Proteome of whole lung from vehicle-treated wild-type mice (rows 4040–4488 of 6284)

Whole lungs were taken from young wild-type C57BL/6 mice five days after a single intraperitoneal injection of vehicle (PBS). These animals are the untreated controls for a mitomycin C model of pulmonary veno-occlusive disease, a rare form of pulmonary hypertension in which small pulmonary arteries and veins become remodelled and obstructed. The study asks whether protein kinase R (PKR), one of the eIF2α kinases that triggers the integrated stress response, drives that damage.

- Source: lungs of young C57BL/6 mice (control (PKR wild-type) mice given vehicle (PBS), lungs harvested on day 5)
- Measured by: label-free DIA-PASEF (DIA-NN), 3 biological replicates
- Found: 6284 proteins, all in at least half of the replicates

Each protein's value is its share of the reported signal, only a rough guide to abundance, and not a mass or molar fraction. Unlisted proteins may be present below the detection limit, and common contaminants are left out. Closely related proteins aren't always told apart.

Symbol	Amount (ppm)	Seen in
Apbb1	29	3/3
Iqsec2	29	3/3
Cdkn1c	29	3/3
Kat8	29	3/3
Arhgap4	28	3/3
Zeb2	28	3/3
Pxk	28	3/3
Thoc7	28	3/3
Wdr73	28	3/3
Drap1	28	3/3
Ints7	28	3/3
Dapk3	28	3/3
Mtcl1	28	3/3
Cpt1a	28	3/3
Nop2	28	3/3
Rftn2	28	3/3
Ntmt1	28	3/3
Pld1	28	3/3
Nt5dc3	28	3/3
Psip1	28	3/3
Ubp1	28	3/3
Ggh	28	3/3
Atp6v0a1	28	3/3
Rsph3a/Rsph3b	28	3/3
Dtnb	28	3/3
Rem1	28	3/3
Zw10	28	3/3
Dhx38	28	3/3
Sh3bp5l	28	3/3
Dock10	28	3/3
Map4k3	28	3/3
Prkra	28	3/3
Agl	28	3/3
Apbb1ip	28	3/3
Cd200	28	3/3
Crebbp	28	3/3
Lcp2	28	3/3
Hgsnat	28	3/3
Dnah9	28	3/3
Lrmda	28	3/3
Ttc5	28	2/3
Nup210	28	3/3
Trrap	28	3/3
Fggy	28	3/3
Phf3	28	3/3
Rnaseh2c	28	3/3
Gbp5	28	3/3
Cfap36	28	3/3
Mrpl45	28	3/3
Art4	28	3/3
Ndufs8	28	3/3
Lhpp	28	3/3
Ighv1-81	28	3/3
Prickle2	28	3/3
Pik3ca	28	3/3
Egflam	28	3/3
Oxnad1	28	3/3
Pitpnm1	28	3/3
Trip4	28	3/3
Coq7	28	3/3
Sfswap	28	3/3
Cd177	28	3/3
Helz2	28	3/3
Npl	28	3/3
Nop9	28	3/3
Ppp3cb	28	3/3
Cr1l	28	3/3
Masp2	28	3/3
Hspa13	28	3/3
Paf1	28	3/3
Ccdc6	28	3/3
Aimp2	28	3/3
Hyal2	28	3/3
Htatip2	28	3/3
Bmpr2	28	3/3
Abhd4	28	3/3
Esrp2	28	3/3
Dennd2b	28	3/3
Dclk1	28	3/3
Selenop	28	3/3
Samd4a	28	3/3
Bcl10	28	3/3
Ptrhd1	28	3/3
Klkb1	28	3/3
Hacl1	28	3/3
Ncor1	27	3/3
Clptm1l	27	3/3
Syne1	27	3/3
Saxo2	27	3/3
Osbpl11	27	3/3
Grk6	27	3/3
Piezo1	27	3/3
Zdhhc5	27	3/3
Notch3	27	3/3
Anapc2	27	3/3
Stard8	27	3/3
Srp54	27	3/3
Usp10	27	3/3
Mrpl4	27	3/3
Cyp4v2	27	3/3
Csnk1g3	27	3/3
Dgkh	27	3/3
Vti1b	27	3/3
Akt1s1	27	3/3
Plekhh2	27	3/3
Zgpat	27	3/3
Cimip2b	27	3/3
Ndufb8	27	3/3
Mrps9	27	3/3
Gdpgp1	27	3/3
Fbf1	27	3/3
Ccdc25	27	3/3
Ppp1r8	27	3/3
Rassf2	27	3/3
Capn7	27	3/3
Ddx3y	27	3/3
Nbea	27	3/3
Mios	27	3/3
Tekt4	27	3/3
Dph7	27	3/3
Srcap	27	3/3
Pdk1	27	3/3
Jph2	27	3/3
Cyp39a1	27	3/3
Atp13a1	27	3/3
Slc2a1	27	3/3
Dctn6	27	3/3
Uqcc1	27	3/3
Faim	27	3/3
Znf185	27	3/3
Chm	27	3/3
Fry	27	3/3
Csnk1g1	27	3/3
Timm8b	27	3/3
Kpna2	27	3/3
Cbr4	27	3/3
Prxl2a	27	3/3
Iba57	27	3/3
Ints5	27	3/3
Arid2	27	3/3
Mcm6	27	3/3
Anapc4	27	3/3
Cxxc1	27	3/3
Tomm20	27	2/3
Sos1	27	3/3
Ogfr	27	3/3
Akt2	27	3/3
Kat7	27	3/3
Coro2b	27	3/3
Pik3c2a	27	3/3
Wtip	27	3/3
Plin4	27	3/3
Tp53bp1	27	3/3
Slc25a51	27	3/3
She	27	3/3
Mtx3	27	3/3
Inf2	27	3/3
Srpra	27	3/3
Pank2	27	3/3
Golga5	27	3/3
Tdrp	27	3/3
Cntrl	27	3/3
Birc2	27	3/3
Ints3	27	3/3
Ndufb3	27	3/3
Soat1	27	3/3
Irgq	27	3/3
Dmxl1	27	3/3
Xpc	27	3/3
Arhgap24	26	3/3
Phactr2	26	3/3
Ndufb5	26	3/3
Zswim8	26	3/3
Rad21	26	3/3
Rdh11	26	3/3
Kansl2	26	3/3
Cog2	26	3/3
Mrps34	26	3/3
Fes	26	3/3
Gale	26	3/3
Ccdc170	26	3/3
Cwc27	26	3/3
S100a16	26	3/3
Trabd	26	3/3
Nup188	26	3/3
Isca1	26	3/3
Mcm3ap	26	3/3
Dynlt1	26	3/3
Apoh	26	3/3
Ube2k	26	3/3
Gemin5	26	3/3
Scaf11	26	3/3
Cherp	26	3/3
Bak1	26	3/3
Esrp1	26	3/3
Trmu	26	3/3
Hax1	26	3/3
C1s1	26	3/3
Ndufaf7	26	3/3
Nostrin	26	3/3
Mospd2	26	3/3
Fbxo3	26	3/3
Rbm26	26	3/3
Supv3l1	26	3/3
Mark3	26	3/3
Trappc2l	26	3/3
Mbp	26	3/3
Tmx2	26	3/3
Zyg11b	26	3/3
Pm20d1	26	3/3
Pcnt	26	3/3
Dbr1	26	3/3
Usp16	26	3/3
Erlec1	26	3/3
Ncdn	26	3/3
Arhgap9	26	3/3
Borcs6	26	3/3
Bloc1s3	26	3/3
Tcf12	26	3/3
Qsox2	26	3/3
Mmp2	26	3/3
Ptprj	26	3/3
Ctr9	26	3/3
Frmd4a	26	3/3
Heph	26	3/3
Brox	26	3/3
Ebp	26	3/3
Bcl2l13	26	3/3
Lysmd2	26	3/3
Cd300lg	26	3/3
Nolc1	26	3/3
Pmvk	26	3/3
Eps8	26	3/3
Fam76b	26	3/3
Unk	26	3/3
Smim8	26	3/3
Khnyn	26	3/3
Tor1b	26	3/3
Fut11	26	3/3
Itgal	26	3/3
Ppwd1	26	3/3
E2f4	26	3/3
Hrc	26	3/3
Ube2o	26	3/3
Sgcg	26	3/3
Zranb2	26	3/3
Parn	26	3/3
Fam20b	26	3/3
Cisd2	26	3/3
Acbd5	26	3/3
Map4k5	26	3/3
Slc9a1	26	3/3
Ggps1	26	3/3
Ythdc1	26	3/3
Cd14	26	3/3
Plat	26	3/3
Ndufb1	25	3/3
Ajuba	25	3/3
Letmd1	25	3/3
Vps72	25	3/3
Vps35l	25	3/3
Bhmt	25	3/3
Hsd17b12	25	3/3
Pabpc4	25	3/3
Chd2	25	3/3
Adap2	25	3/3
Cbl	25	3/3
Ift80	25	3/3
Trmt6	25	3/3
Arhgap23	25	3/3
Abca8b	25	3/3
Poc5	25	3/3
Thumpd3	25	3/3
F3	25	3/3
Plpp1	25	3/3
Ptpra	25	3/3
Vps13a	25	3/3
Tcte1	25	3/3
Rgs3	25	3/3
Rp2	25	3/3
Daxx	25	3/3
Agfg2	25	3/3
Akap8l	25	3/3
Slc44a1	25	3/3
Ak7	25	3/3
Rabgap1l	25	3/3
Eefsec	25	3/3
Slit3	25	3/3
Bcar1	25	3/3
Gan	25	3/3
Kdr	25	3/3
Mrpl14	25	3/3
Usp25	25	3/3
Tor1aip2	25	3/3
Sec14l1	25	3/3
Ids	25	3/3
Q91Z58	25	3/3
Copz1	25	3/3
Vps53	25	3/3
Cdk5rap2	25	3/3
Rhbdf2	25	3/3
Mocs3	25	3/3
Znf503	25	3/3
Lzts2	25	3/3
Ap3s1	25	3/3
Sgcb	25	3/3
Alkbh6	25	3/3
Ppp1r37	25	3/3
Ubac1	25	3/3
Tspo	25	2/3
Tamalin	25	3/3
Vps37b	25	3/3
Ptpru	25	3/3
Rnasel	25	3/3
Stam2	25	3/3
Rpl21	25	3/3
Prkaa2	25	3/3
Ddr1	25	3/3
Ubl3	25	3/3
Leo1	25	3/3
Ushbp1	25	3/3
Yod1	25	3/3
Pde8a	25	3/3
Sike1	25	3/3
Vav1	25	3/3
Nkx2-1	25	3/3
Sh2d4a	25	3/3
Rogdi	25	3/3
Bcr	25	3/3
Plau	25	3/3
Sik3	25	3/3
Hmbs	25	3/3
Grsf1	25	3/3
Osbpl3	25	3/3
Cers2	25	3/3
Epb41l4b	25	3/3
Itgb4	25	3/3
Ythdf2	25	3/3
Filip1l	25	3/3
Jpt1	25	3/3
Nmnat3	25	3/3
Eif2b4	25	3/3
Mcm5	25	3/3
Arfgef1	25	3/3
Dock11	25	3/3
Thyn1	25	3/3
Srr	25	3/3
Vps8	25	3/3
Zc3hc1	25	3/3
Fhl2	25	3/3
Ankrd27	25	3/3
Aaas	25	3/3
Ccdc102a	25	3/3
Clpx	24	3/3
Wwc1	24	3/3
Tdrd7	24	3/3
Galnt1	24	3/3
Akr1c13	24	3/3
Hm13	24	3/3
Fchsd1	24	3/3
Rnf11	24	3/3
Tbc1d8b	24	3/3
Pank4	24	3/3
Urod	24	3/3
Rmdn2	24	3/3
Dennd1a	24	3/3
Commd8	24	3/3
Cnot3	24	3/3
Kng2	24	3/3
Mmp8	24	3/3
Hid1	24	3/3
Mvk	24	3/3
Aplp2	24	3/3
Elp2	24	3/3
Tbk1	24	3/3
Emc4	24	3/3
Tbc1d22a	24	3/3
Dnajc11	24	3/3
Ppie	24	3/3
Gpaa1	24	3/3
Acox2	24	3/3
Wdr70	24	3/3
Terf2	24	3/3
Klhl42	24	3/3
Gna12	24	3/3
Bcl9l	24	3/3
Armc3	24	3/3
Emg1	24	3/3
Gk	24	3/3
Pde4d	24	3/3
Cnst	24	3/3
Epb41l3	24	3/3
Mrpl50	24	3/3
Rasgrf2	24	3/3
Phkg2	24	3/3
Sirt7	24	3/3
Nol8	24	3/3
Ppp1r9a	24	3/3
Fam98c	24	3/3
Tspan9	24	3/3
Acvrl1	24	3/3
Adgrg1	24	3/3
Exosc5	24	3/3
Ddx27	24	3/3
Casz1	24	3/3
Znf652	24	3/3
Becn1	24	3/3
Ift46	24	3/3
Arid1b	24	3/3
Mrps27	24	3/3
Wdr89	24	3/3
Hdac2	24	3/3
Brat1	24	3/3
Tbc1d5	24	3/3
Ngef	24	3/3
Tbc1d13	24	3/3
Enpp2	24	3/3
Ppp2ca	24	2/3
Q9D7E4	24	3/3
Vnn1	24	3/3
Itgb6	24	3/3
Nudcd3	24	3/3
Irak1	24	3/3
Map2	24	3/3
St3gal6	24	3/3
Chlsn	24	3/3
Dmap1	24	3/3
Adgrg6	24	3/3
Stxbp5	24	3/3
Mertk	24	3/3
Cpt1b	24	3/3
Tgfbrap1	24	3/3
Sec62	24	3/3
Cdkl5	24	3/3
Stag2	24	3/3
Rpl34	24	3/3
Ptpn13	24	3/3
Nf2	24	3/3
Ercc3	24	3/3
Itga2	24	3/3
Vps37a	24	3/3
Gtf3c3	24	3/3
Phyhd1	24	3/3
Exoc6b	24	3/3
Efnb1	23	3/3
Itpk1	23	3/3
Slc12a7	23	3/3
Spry2	23	3/3
Poldip3	23	3/3